## mreC (Cell shape-determining protein MreC) in Staphylococcus aureus

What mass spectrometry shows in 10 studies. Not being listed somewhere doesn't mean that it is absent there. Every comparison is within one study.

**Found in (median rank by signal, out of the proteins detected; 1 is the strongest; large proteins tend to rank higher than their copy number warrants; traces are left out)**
cultured cells — rank 610 of 1300 (8 studies, middle half 440 to 650)

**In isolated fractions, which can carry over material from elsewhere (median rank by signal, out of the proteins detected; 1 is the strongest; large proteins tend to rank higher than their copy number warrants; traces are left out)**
cultured cells, cell surface — rank 52 of 560 (1 study)
cultured cells, culture medium — rank 140 of 950 (2 studies, 61 to 230)

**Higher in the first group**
secreted proteins from Staphylococcus aureus USA300 LAC cultures grown in TSB | 6 h vs 3 h of growth | 3.8x (n=4)
secreted proteins from Staphylococcus aureus USA300 LAC cultures grown in TSB | 16 h vs 3 h of growth | 2.9x (n=4)
Staphylococcus aureus JE2 (MRSA) cultures grown on agar | growth in milk vs growth on BHI | 2.3x (n=5)
Staphylococcus aureus JE2 (MRSA) cultures grown on agar | growth in milk vs growth on bovine serum | 5.2x (n=5)

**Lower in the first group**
Staphylococcus aureus JE2 (MRSA) cultures grown on agar | growth on bovine serum vs growth on BHI | 2x (n=5)